# SCO4917, Purine nucleoside phosphorylase, Streptomyces coelicolor

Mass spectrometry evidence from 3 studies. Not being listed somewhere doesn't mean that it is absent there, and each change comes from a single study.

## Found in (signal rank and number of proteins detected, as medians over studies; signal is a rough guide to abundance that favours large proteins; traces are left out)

cultured cells; #1200 of 1800 (3 studies, 720 to 1400)

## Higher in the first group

atrA overexpression vs empty vector, both in scbA deletion strain, 27 h, in Streptomyces coelicolor A3(2) scbA deletion strains grown on solid 79NG medium: 1.8x (n=3)

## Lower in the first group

strain 2H1A vs wild type, in Streptomyces coelicolor colonies grown on SFM agar: 1.6x (n=3)
strain 2H1I vs wild type, in Streptomyces coelicolor colonies grown on SFM agar: 2.5x (n=3)